Rattus norvegicus Stau2 (Double-stranded RNA-binding protein Staufen homolog 2)

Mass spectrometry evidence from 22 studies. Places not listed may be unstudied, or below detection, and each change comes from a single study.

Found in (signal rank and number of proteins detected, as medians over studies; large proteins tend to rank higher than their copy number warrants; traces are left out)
INS-1 cells  rank 1200 of 5000 (1 study)
lateral septum  rank 1300 of 3800 (1 study)
cortical neurons  rank 1500 of 4700 (1 study)
INS-1 832/13 cells  rank 1700 of 3200 (1 study)
frontal cortex  rank 3100 of 6700 (1 study)
heart  rank 3100 of 6500 (2 studies, 2600 to 3600)
primitive heart tube  rank 3400 of 7100 (1 study)
hippocampus  rank 3800 of 8000 (3 studies, 3000 to 5000)
brain  rank 3200 of 5700 (2 studies, 1400 to 4900)
spinal cord  rank 3300 of 6000 (2 studies, 2100 to 4600)
cardiomyocytes  rank 3200 of 5500 (1 study)
left ventricle  rank 3200 of 5400 (1 study)
R28 cells  rank 2900 of 4200 (1 study)
right ventricle  rank 3300 of 5300 (1 study)
right atrium  rank 3600 of 5700 (1 study)
left atrium  rank 3600 of 5600 (1 study)
neurointermediate lobe of pituitary  rank 4400 of 7400 (2 studies, 4300 to 4500)
heart primordium  rank 4500 of 7200 (1 study)

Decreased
Staufen2 knockdown vs control shRNA — cultured cortical neurons of rat — 3.8x (n=4)

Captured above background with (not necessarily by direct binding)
TTBK2 pull-down vs GFP control — streptavidin pull-downs of biotinylated proteins from cultured rat cortical neurons expressing BioID2 fusions — quantified only in TTBK2 bait (n=3)

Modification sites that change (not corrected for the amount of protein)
S487 phosphorylation (Q68SB1): thapsigargin vs untreated — differentiated rat L6 myotubes — 2.7x lower (n=4)
S487 phosphorylation (Q68SB1): hyperosmotic stress vs untreated — differentiated rat L6 myotubes — 2x lower (n=3)